Os03g0109700 protein (Os03g0109700) in Oryza sativa

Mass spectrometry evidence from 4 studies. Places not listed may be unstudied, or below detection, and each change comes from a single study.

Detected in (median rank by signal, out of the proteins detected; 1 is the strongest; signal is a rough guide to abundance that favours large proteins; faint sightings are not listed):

  leaf: #2800 of 7800 (3 studies, 1500 to 3000)
  seed: #3100 of 6000 (1 study)
  seedling: #2700 of 4200 (1 study)